junctophilin-2 (XP_020933179.1) in Sus scrofa

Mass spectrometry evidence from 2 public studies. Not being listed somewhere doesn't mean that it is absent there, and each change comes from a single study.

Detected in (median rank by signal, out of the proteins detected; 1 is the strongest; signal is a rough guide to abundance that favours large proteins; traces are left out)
triceps brachii muscle	rank 510 of 950 (1 study)
biceps femoris muscle	rank 530 of 910 (1 study)
skeletal muscle (upper arm)	rank 740 of 1600 (1 study)
skeletal muscle (thigh)	rank 820 of 1700 (1 study)
skeletal muscle	rank 900 of 1800 (2 studies, 850 to 950)

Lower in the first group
DMD exon 52 deletion vs wild type, younger than 1 week [skeletal muscle of domestic pigs]: 1.8× (n=4)